## PF3D7_0715100, c-Myc-binding protein, putative in Plasmodium falciparum

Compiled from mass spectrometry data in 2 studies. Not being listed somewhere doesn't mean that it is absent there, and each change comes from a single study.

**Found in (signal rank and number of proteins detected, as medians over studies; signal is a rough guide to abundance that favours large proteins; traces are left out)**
- stage V gametocytes  rank 1200 of 2300 (1 study)

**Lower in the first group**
- DPL deletion vs wild type, day 6, in Plasmodium falciparum IGP2 gametocytes in cultured human red blood cells: 8.6× (n=4)
- DPL deletion vs wild type, day 9, in Plasmodium falciparum IGP2 gametocytes in cultured human red blood cells: 7.9× (n=4)
- DPL deletion vs wild type, day 12, in Plasmodium falciparum IGP2 gametocytes in cultured human red blood cells: 14× (n=4)